Title: rfc1 (Replication factor C subunit 1), Xenopus laevis [A0A1L8HTJ6]

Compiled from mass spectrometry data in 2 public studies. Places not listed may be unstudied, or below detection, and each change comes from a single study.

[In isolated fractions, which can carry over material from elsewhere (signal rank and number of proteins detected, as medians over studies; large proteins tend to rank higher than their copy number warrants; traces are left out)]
egg extract, chromatin  no. 200 of 1100 (1 study)

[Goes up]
UV-C irradiated DNA vs untreated DNA [sperm chromatin re-isolated from Xenopus laevis egg extract]: 4.7x (n=4)

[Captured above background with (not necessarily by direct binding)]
SCAI-C antibody pull-down vs control IgG [antibody pull-downs from Xenopus laevis egg extract]: 180x (n=4)
DNA beads vs control [DNA-bead pull-downs from Xenopus laevis egg extract]: 24x (n=4)